# Cpr47Ec – Cuticular protein 47Ec in Drosophila melanogaster

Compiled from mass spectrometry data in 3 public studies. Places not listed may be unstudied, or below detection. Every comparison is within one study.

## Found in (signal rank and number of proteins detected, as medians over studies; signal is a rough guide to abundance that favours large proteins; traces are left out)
larva  rank 74 of 5100 (2 studies, 46 to 100)
prepupa  rank 160 of 6900 (1 study)
trachea  rank 450 of 700 (1 study)